Metabolites in methionine-auxotrophic met6 knockout Saccharomyces cerevisiae 15 h after methionine withdrawal versus at withdrawal

Yeast lacking MET6, the methionine synthase that converts homocysteine to methionine, cannot make methionine and must take it from the medium. Knockout cells in the CEN.PK background were grown with methionine to log phase, washed, and cultured for 15 h without it, then compared with cells collected at the time of transfer. The study proposes that the resulting fall in S-adenosylmethionine limits lipoylation of mitochondrial TCA-cycle enzymes and redirects carbon and nitrogen toward amino acid synthesis.

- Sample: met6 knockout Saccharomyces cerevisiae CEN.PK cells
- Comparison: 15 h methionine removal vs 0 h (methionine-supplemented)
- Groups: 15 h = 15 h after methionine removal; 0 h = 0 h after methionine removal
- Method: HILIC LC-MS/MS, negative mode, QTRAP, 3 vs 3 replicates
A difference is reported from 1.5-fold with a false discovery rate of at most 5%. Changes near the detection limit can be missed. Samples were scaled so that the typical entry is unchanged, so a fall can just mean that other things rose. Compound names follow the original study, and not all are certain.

Of 125 compounds compared, 24 were higher and 21 lower in “15 h” than in “0 h”.

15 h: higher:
- Trehalose  94-fold, 3/3 agree
- Uridine  94-fold, 3/3 agree
- Hypoxanthine  44-fold, 3/3 agree
- Inosine  43-fold, 3/3 agree
- Carbamoyl phosphate  25-fold, 3/3 agree
- cis-Aconitic acid  12-fold, 3/3 agree
- Indole-3-carboxylic acid  7.9-fold, 3/3 agree
- Xanthine  6.9-fold, 3/3 agree
- Phenyllactic acid  6.9-fold, 3/3 agree
- Uracil  6.9-fold, 3/3 agree
- Homocysteic acid  4.9-fold, 3/3 agree
- Xanthosine  4.6-fold, 3/3 agree
- Glucaric acid  4-fold, 3/3 agree
- Malic acid  3.8-fold, 3/3 agree
- 2-Oxoisovaleric acid  3.4-fold, 3/3 agree
- Fumaric acid  3.3-fold, 3/3 agree
- CDP-ethanolamine  3.1-fold, 3/3 agree
- UDP-glucose  2.5-fold, 3/3 agree
- Methylmalonic acid  2.4-fold, 3/3 agree
- Succinic acid  2.4-fold, 3/3 agree
- N-Acetylalanine  2.3-fold, 3/3 agree
- Quinolinic acid  2.1-fold, 3/3 agree
- ATP  2.1-fold, 3/3 agree
- Glyceric acid  2.1-fold, 3/3 agree

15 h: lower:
- Orotic acid  44-fold, 3/3 agree
- Carbamoylaspartic acid  36-fold, 3/3 agree
- Aminoadipic acid  25-fold, 3/3 agree
- 2-Isopropylmalic acid  12-fold, 3/3 agree
- Glyceraldehyde 3-phosphate  6.2-fold, 3/3 agree
- Dihydroxyacetone phosphate  6-fold, 3/3 agree
- 6-Phosphogluconic acid  5.5-fold, 3/3 agree
- Citramalic acid  4.7-fold, 3/3 agree
- Gluconic acid  4.2-fold, 3/3 agree
- Glycerol 3-phosphate  4.1-fold, 3/3 agree
- 2-Hydroxyglutaric acid  3.3-fold, 3/3 agree
- 2-Keto-gluconic acid  2.4-fold, 3/3 agree
- FMN  2.4-fold, 3/3 agree
- Octulose 8-phosphate  2.3-fold, 3/3 agree
- dUMP  2.3-fold, 3/3 agree
- NADH  2.3-fold, 3/3 agree
- Glutathione  2.3-fold, 3/3 agree
- Allantoic acid  2.3-fold, 3/3 agree
- 2-Oxo-4-methylthiobutanoic acid  2.3-fold, 3/3 agree
- 2-Oxohexanoic acid  2.2-fold, 3/3 agree
- S-Adenosylhomocysteine  1.9-fold, 3/3 agree

Orotate and carbamoylaspartate drop sharply while carbamoyl phosphate, uracil and uridine accumulate, pointing to a shift in pyrimidine metabolism. TCA-cycle acids (cis-aconitate, malate, fumarate, succinate) rise, whereas triose phosphates, glycerol 3-phosphate, 6-phosphogluconate, the leucine-pathway intermediate 2-isopropylmalate and S-adenosylhomocysteine fall. Trehalose is among the largest increases, though co-eluting disaccharide isomers could contribute to that signal.